Albumin (ALB), Sus scrofa

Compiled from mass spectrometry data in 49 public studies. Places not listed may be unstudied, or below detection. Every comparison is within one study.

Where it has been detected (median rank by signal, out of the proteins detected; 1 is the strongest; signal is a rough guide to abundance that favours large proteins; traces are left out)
pituitary gland	no. 1 of 6400 (1 study)
breast	no. 1 of 2200 (1 study)
right atrium	no. 2 of 5200 (1 study)
blood plasma	no. 1 of 1000 (1 study)
lung lower lobe	no. 2 of 3200 (1 study)
cerebrospinal fluid	no. 1 of 740 (1 study)
lung upper lobe	no. 2 of 2900 (1 study)
left atrium	no. 3 of 5200 (1 study)
left ventricle	no. 3 of 5000 (1 study)
jejunum	no. 2 of 1300 (1 study)
blood serum	no. 1 of 320 (1 study)
right ventricle	no. 4 of 5000 (1 study)
jejunum (Sus scrofa domesticus with Porcine epidemic diarrhea virus)	no. 2 of 1300 (1 study)
distal colon	no. 4 of 3200 (1 study)
adenohypophysis	no. 4 of 2600 (1 study)
duodenum	no. 5 of 3500 (1 study)
liver	no. 4 of 1500 (1 study)
stomach pylorus	no. 6 of 3000 (1 study)
endometrium	no. 9 of 5100 (1 study)
proximal colon	no. 8 of 3500 (1 study)
heart	no. 7 of 1700 (3 studies, 6 to 7)
heart left ventricle	no. 10 of 2400 (2 studies, 3 to 16)
lung	no. 13 of 4200 (2 studies, 6 to 20)
liver	no. 13 of 3700 (2 studies, 3 to 23)
pancreas	no. 18 of 6500 (2 studies, 10 to 27)
skeletal muscle (thigh)	no. 10 of 1700 (1 study)
stomach fundus	no. 13 of 2400 (1 study)
cecum	no. 17 of 3500 (1 study)
ileum	no. 17 of 3300 (1 study)
skeletal muscle (upper arm)	no. 12 of 1600 (1 study)
jejunum	no. 21 of 3500 (1 study)
fermented sausage (Sus scrofa with Lactococcus lactis)	no. 17 of 1900 (1 study)
skeletal muscle	no. 18 of 1800 (4 studies, 6 to 28)
maxillary alveolar bone	no. 9 of 430 (1 study)
mandibular alveolar bone	no. 9 of 400 (1 study)
triceps brachii muscle	no. 21 of 950 (1 study)
biceps femoris muscle	no. 23 of 910 (1 study)
lung	no. 48 of 2800 (2 studies, 3 to 93)
skeletal muscle	no. 37 of 780 (1 study)
artery	no. 71 of 2100 (1 study)
longissimus dorsi muscle	no. 160 of 5100 (1 study)
kidney	no. 140 of 3300 (1 study)
caudate nucleus	no. 170 of 5100 (1 study)
glomerulus	no. 110 of 1400 (1 study)
cerebral cortex	no. 260 of 4600 (1 study)
retina	no. 160 of 630 (2 studies, 130 to 180)
oocytes	no. 400 of 1700 (1 study)
airway leukocytes	no. 650 of 2400 (1 study)
peripheral blood mononuclear cells	no. 1500 of 2800 (1 study)

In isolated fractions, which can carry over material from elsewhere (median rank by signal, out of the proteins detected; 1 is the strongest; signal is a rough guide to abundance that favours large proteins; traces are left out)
kidney, cytosol	no. 1 of 1600 (1 study)
wastewater, soluble fraction (Homo sapiens with Sus scrofa with Gallus gallus with Bos taurus with Rattus norvegicus with Mus musculus)	no. 1 of 620 (1 study)
blood serum, depleted of abundant proteins	no. 1 of 390 (1 study)
blood plasma, depleted of abundant proteins	no. 2 of 620 (2 studies, 1 to 4)
liver, cytosol	no. 6 of 1300 (1 study)
breast, decellularized extracellular matrix	no. 20 of 1300 (1 study)
liver, microsomes	no. 40 of 1000 (2 studies, 29 to 52)
liver, microsomes	no. 51 of 1600 (1 study)
seminal plasma, extracellular vesicles	no. 52 of 1500 (4 studies, 17 to 190)
artery, decellularized extracellular matrix	no. 96 of 2400 (1 study)
small intestine, extracellular matrix	no. 70 of 700 (1 study)
milk, extracellular vesicles	no. 54 of 280 (1 study)
stomach, decellularized extracellular matrix	no. 110 of 660 (1 study)
small intestine, decellularized extracellular matrix	no. 80 of 320 (1 study)
stomach, extracellular matrix	no. 120 of 560 (1 study)
heart, extracellular matrix	no. 150 of 530 (1 study)

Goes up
PEDV infection vs uninfected control [jejunum of 7-day-old piglets]: 1.6x (n=7)
6 months vs 0 months old, large-body Lijiang pigs [longissimus dorsi muscle of large-body Lijiang pigs]: 18x (n=3)
6 months vs 0 months old, small-body Lijiang pigs [longissimus dorsi muscle of small-body Lijiang pigs]: 2.8x (n=3)
DMD exon 52 deletion vs wild type, 4 months old [skeletal muscle of domestic pigs]: 1.8x (n=4)

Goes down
abdominal sepsis with early APRV vs sham laparotomy [blood plasma of female Yorkshire pigs depleted of abundant proteins, 36 h into the experiment]: 1.8x (n=4)
postnatal day 7 vs adult [liver microsomes of Göttingen minipigs]: 1.5x (n=4)
postnatal day 3 vs adult [liver microsomes of Göttingen minipigs]: 1.6x (n=4)
postnatal day 1 vs adult [liver microsomes of Göttingen minipigs]: 2.4x (n=4)
gestational day 108 vs adult [liver microsomes of Göttingen minipigs]: 3.7x (n=4)